PA1358 (PhnB-like domain-containing protein) in Pseudomonas aeruginosa [Q9I3Y6]

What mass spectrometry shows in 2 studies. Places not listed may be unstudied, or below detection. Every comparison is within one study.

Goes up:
- Pseudomonas aeruginosa PAO1 cells; 10 µM D3 vs DMSO: 1.6x (n=4)

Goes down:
- Pseudomonas aeruginosa cultured in LB medium to early stationary phase; oxaborole-resistant mutant 5 vs wild type: 1.8x (n=4)
- Pseudomonas aeruginosa cultured in LB medium to early stationary phase; oxaborole-resistant mutant 7 vs wild type: 2.1x (n=4)
- Pseudomonas aeruginosa cultured in LB medium to early stationary phase; oxaborole-resistant mutant 10 vs wild type: 3.3x (n=4)
- Pseudomonas aeruginosa cultured in LB medium to early stationary phase; oxaborole-resistant mutant 11 vs wild type: 4.2x (n=4)